== Sus scrofa RBM20 (RNA binding motif protein 20) ==

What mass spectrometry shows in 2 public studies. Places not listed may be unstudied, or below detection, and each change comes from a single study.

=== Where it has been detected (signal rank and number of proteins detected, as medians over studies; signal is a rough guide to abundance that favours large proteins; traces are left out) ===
longissimus dorsi muscle [#1400 of 5100 (1 study)]
left ventricle [#2500 of 5000 (1 study)]
right atrium [#2700 of 5200 (1 study)]
right ventricle [#2600 of 5000 (1 study)]
left atrium [#3000 of 5200 (1 study)]

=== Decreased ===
6 months vs 0 months old, large-body Lijiang pigs — longissimus dorsi muscle of large-body Lijiang pigs — 1.5-fold (n=3)
6 months vs 0 months old, small-body Lijiang pigs — longissimus dorsi muscle of small-body Lijiang pigs — 2.1-fold (n=3)